Title: Human plasma polar metabolites after 71 hours of saline infusion versus pre-infusion, HILIC negative mode

In the placebo arm of a glucagon infusion study, healthy inpatient adults with overweight or obesity received continuous intravenous saline for about three days. Overnight-fasted plasma drawn near the end of the infusion was compared with the fasted sample drawn just before it began.

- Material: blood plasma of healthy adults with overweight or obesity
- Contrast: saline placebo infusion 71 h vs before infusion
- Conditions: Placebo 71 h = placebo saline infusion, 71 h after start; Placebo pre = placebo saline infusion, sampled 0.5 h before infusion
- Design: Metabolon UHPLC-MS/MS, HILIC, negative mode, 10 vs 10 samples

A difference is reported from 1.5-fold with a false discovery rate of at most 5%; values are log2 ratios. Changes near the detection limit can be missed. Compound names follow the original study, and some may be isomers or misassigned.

Of 106 compounds compared, 1 was higher and none lower in “Placebo 71 h” than in “Placebo pre”.

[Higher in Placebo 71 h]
chiro-Inositol: +2.8, q=0.0002.

chiro-Inositol comes partly from the diet, so its rise may reflect the inpatient diet rather than the saline infusion itself.